# Spc25 – Kinetochore protein Spc25, Mus musculus

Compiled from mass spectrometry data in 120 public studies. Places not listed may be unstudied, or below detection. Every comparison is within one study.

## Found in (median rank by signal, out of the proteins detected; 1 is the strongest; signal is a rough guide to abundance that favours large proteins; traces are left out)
* mini-oocytes  no. 1300 of 6000 (1 study)
* E0771 cells  no. 1700 of 6000 (1 study)
* full-grown oocytes  no. 1700 of 4200 (1 study)
* retinal progenitor cells  no. 2000 of 4700 (1 study)
* head  no. 2300 of 5800 (1 study)
* pluripotent stem cells  no. 2500 of 7000 (1 study)
* embryonic stem cells  no. 2200 of 5000 (21 studies, middle half 1900 to 2500)
* CD4+ T cells  no. 2400 of 6100 (3 studies, 2300 to 3600)
* posterior presomitic mesoderm  no. 2700 of 7400 (1 study)
* anterior presomitic mesoderm  no. 2800 of 7500 (1 study)
* somites  no. 2900 of 7500 (1 study)
* spinal cord neural stem cells  no. 2500 of 5400 (1 study)
* hematopoietic progenitor cells  no. 2800 of 6600 (1 study)
* MII oocytes  no. 2600 of 5200 (2 studies)
* Ba/F3 cells  no. 2800 of 5700 (1 study)
* bone marrow-derived macrophages  no. 3400 of 7800 (3 studies, 3200 to 5000)
* neocortex  no. 2800 of 5100 (1 study)
* embryo  no. 2900 of 5700 (1 study)
* activated splenocytes  no. 2700 of 5000 (1 study)
* NSC-34 cells  no. 3100 of 6300 (1 study)
* late 1-cell embryo  no. 2800 of 5200 (2 studies)
* late 2-cell embryo  no. 2900 of 5200 (2 studies, 2700 to 3100)
* spermatogonia  no. 3400 of 7300 (1 study)
* small cell lung cancer cells  no. 3000 of 5700 (1 study)
* T cells  no. 3300 of 6800 (2 studies, 3000 to 3700)
* gastruloids  no. 2900 of 5000 (1 study)
* morula  no. 2700 of 4300 (2 studies, 1700 to 3600)
* neural stem cells  no. 3200 of 6000 (2 studies, 1900 to 4500)
* forearm bone  no. 3300 of 6400 (1 study)
* MH22a cells  no. 3300 of 6300 (1 study)
* Th2 cells  no. 3500 of 7200 (2 studies, 3300 to 3800)
* embryo head  no. 3600 of 7400 (1 study)
* B cells  no. 3700 of 7500 (1 study)
* ML-1 cells  no. 3600 of 7100 (1 study)
* spermatocytes  no. 3600 of 7000 (1 study)
* spleen  no. 3900 of 8300 (2 studies, 3800 to 4100)
* MIN6 cells  no. 3900 of 8300 (1 study)
* T-cell blasts  no. 2800 of 4100 (1 study)
* CD8+ T cells  no. 3600 of 6700 (7 studies, 1900 to 4000)
* cytotoxic T cells  no. 3500 of 6600 (5 studies, 2400 to 3700)
* NIH-3T3 cells  no. 3600 of 6800 (2 studies)
* Hoxb8 progenitor cells  no. 3000 of 4800 (1 study)
* CGR8 cells  no. 3400 of 6000 (1 study)
* blood progenitor cells  no. 4000 of 8300 (1 study)
* C2C12 cells  no. 3800 of 7200 (1 study)
* round spermatids  no. 3800 of 7000 (1 study)
* femur  no. 3600 of 6200 (1 study)
* mIMCD3 cells  no. 3400 of 5400 (1 study)
* lung tumor  no. 3100 of 4400 (1 study)
* pelvis  no. 3700 of 6100 (1 study)
* BV-2 cells  no. 4000 of 7100 (2 studies, 2700 to 5300)
* spinal cord stem cell cultures  no. 4200 of 7700 (1 study)
* N9 microglia  no. 3800 of 6300 (1 study)
* embryonic fibroblasts  no. 4000 of 6800 (11 studies, middle half 3400 to 4300)
* lymph node T cells  no. 4100 of 7000 (1 study)
* liver  no. 4000 of 6200 (2 studies, 3900 to 4100)
* J774A.1 cells  no. 3900 of 5900 (1 study)
* IMG microglial cells  no. 4600 of 8300 (1 study)
* B16-F10 cells  no. 4400 of 7400 (1 study)
* bone marrow inflammatory monocytes  no. 4400 of 6700 (1 study)
* Th17 cells  no. 4200 of 6000 (1 study)
* Neuro-2a cells  no. 4900 of 7200 (2 studies, 4700 to 5200)
* ovary  no. 5200 of 7900 (1 study)
* thymus  no. 5400 of 7900 (2 studies, 5300 to 5500)

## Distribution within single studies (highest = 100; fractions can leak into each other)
* fractions of neural stem cells: cytosol 100, whole 94, nucleus 49

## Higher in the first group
* anti-CD40 (40 h) vs naive, in B cells purified from lymph nodes of adult C57BL/6 mice: 2.3-fold (n=3)
* anti-CD40 + IL-4 (40 h) vs naive, in B cells purified from lymph nodes of adult C57BL/6 mice: 5.3-fold (n=3)
* anti-IgM (40 h) vs naive, in B cells purified from lymph nodes of adult C57BL/6 mice: 6.5-fold (n=3)
* anti-IgM + anti-CD40 (40 h) vs naive, in B cells purified from lymph nodes of adult C57BL/6 mice: 7-fold (n=3); this study has 2 more such comparisons
* T-cadherin siRNA vs control siRNA, in C2C12 mouse myotubes: 2.3-fold (n=4)
* G2 and M phase vs late G1 phase, in activated OT-1 CD8 T cells expanded in culture from mouse lymph nodes, fixed and sorted by cell cycle phase: 1.7-fold (n=3)
* CD3/CD28 stimulation for 48 h vs not stimulated, Foxk1 knockout, in CD8+ T cells from wild-type mice: quantified only in KO 48 h (n=4)
* ethanol vs untreated, in wild-type cells, in mouse kidney medullary (KM) cells: 2.7-fold (n=3)
* postnatal day 15 vs day 10, in oocytes isolated from mouse ovaries: 1.7-fold (n=6)

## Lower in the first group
* rapamycin vs no rapamycin, both with anti-IgM + anti-CD40 + IL-4, in primary B cells from mouse lymph nodes, activated in culture: quantified only in IgM+CD40+IL-4 (n=3)
* TLR9 ligand added vs none, in wild-type B cells stimulated with anti-IgM and anti-CD40, in splenic CD23+ B cells from mice, purified and stimulated in vitro: 1.7-fold (n=4)
* TLR9 ligand added vs none, in Rock1 knockout B cells stimulated with anti-IgM and anti-CD40, in splenic CD23+ B cells from mice, purified and stimulated in vitro: 1.8-fold (n=4)
* mTOR inhibitor (5 days) vs normal E4.5, in single pre-implantation mouse embryos: quantified only in E4.5 normal (n=4)
* 24 h starvation vs untreated, in cultured Kras-driven mouse cancer cells (PMXS vector control line): 1.3-fold (n=3)
* Usp30 knockout vs wild type, IL-2 maintained, in in vitro activated cytotoxic T lymphocytes from mouse, maintained in IL-2: 1.6-fold (n=4)
* Usp30 knockout vs wild type, both restimulated with anti-CD3 for 4.5 h plus cycloheximide, in in vitro activated cytotoxic T lymphocytes from mouse, maintained in IL-2: 1.6-fold (n=4)
* CYLD-deficient vs wild-type, day 3 of reprogramming, in mouse embryonic fibroblasts and early iPSC colonies during reprogramming with Yamanaka factors: 1.7-fold (n=3)
* Ctu1 knockout vs control, both with 50 nM rapamycin, in mouse EPP2 pancreatic cancer cells with doxycycline-induced Cas9: 1.7-fold (n=5)
* Elp3 knockout vs control, both with 50 nM rapamycin, in mouse EPP2 pancreatic cancer cells with doxycycline-induced Cas9: 1.9-fold (n=5)
* 50 nM rapamycin (40 h) vs DMSO in Ctu1 knockout cells, in mouse EPP2 pancreatic cancer cells with doxycycline-induced Cas9: 1.7-fold (n=5)
* 50 nM rapamycin (40 h) vs DMSO in Elp3 knockout cells, in mouse EPP2 pancreatic cancer cells with doxycycline-induced Cas9: 1.5-fold (n=5)
* Mycobacterium tuberculosis infection (MOI 5, 24 h) vs uninfected, in J774.2 mouse macrophage cells: 1.9-fold (n=3)
* IgE, IL-4 and IL-33 vs untreated, in cultured primary mouse mast cells: 1.9-fold (n=4)
* osmotic stress (sucrose 450 mosm/L, 24 h) vs control medium, both mock transfected, in mouse embryonic fibroblast (MEF) cells: 2.4-fold (n=5)
* osmotic stress (sucrose 450 mosm/L, 24 h) vs control medium, both Bpgm knockdown, in mouse embryonic fibroblast (MEF) cells: 2.4-fold (n=5)
* E15.5 vs E14, in neocortex lysate of CD-1 mice: 2.4-fold (n=3)
* IFN-γ activation vs resting, in phagosomes isolated from RAW264.7 mouse macrophages: 8.1-fold (n=3)
* LPS vs untreated, in ROSA control knockout cells, in RAW264.7-Dox-Cas9 mouse macrophage cells with Cas9 induced by doxycycline: 4.5-fold (n=3)
* 4 weeks vs 1 week of age, in spleen of C57BL/6J mice: 2-fold (n=10)
* fluvastatin pre-treatment vs none, both LPS + IL-4 in normal medium, in splenic B cells from adult C57BL/6J mice: 3.4-fold (n=4)
* Stra8-Cre Rnu11 (U11 snRNA) knockout vs control, in testes of postnatal day 14 mice: 1.9-fold (n=3)
* IL-1β and IL-23 (psoriatic) vs IL-7 alone (homeostatic), in in vitro-expanded IL-17-producing γδ T cells from mouse lymph nodes: 1.5-fold (n=12)

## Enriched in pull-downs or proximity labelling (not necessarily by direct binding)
* GFP-liprin-α1 pull-down vs GFP alone, basal glucose, in anti-GFP pull-downs from mouse MIN6 cells expressing GFP-liprin-α1 vs anti-GFP pull-downs from mouse MIN6 cells expressing GFP: quantified only in Liprin basal (n=3)

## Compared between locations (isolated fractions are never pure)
* nucleus vs whole cell input, in mouse neural stem cells: 1.9-fold lower (n=4)
* nucleus vs cytosol, in mouse neural stem cells: 2.1-fold lower (n=4)
* TIS vs parental cell lysate, in Mus musculus T-cell blasts: 3.9-fold higher (n=3)
* exosomes vs parental cell lysate, in Mus musculus T-cell blasts: 9.4-fold higher (n=3)
* TIS vs parental cell lysate, in Mus musculus T-cell blasts: 10-fold higher (n=3)
* exosomes vs parental cell lysate, in Mus musculus T-cell blasts: 2.7-fold higher (n=3)

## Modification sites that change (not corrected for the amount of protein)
* Y143 phosphotyrosine (Q3UA16): Fgfr2 lacking exon 18 vs full-length Fgfr2, in mouse NMuMG mammary epithelial cells stably expressing the indicated construct: 3.1-fold higher (n=3)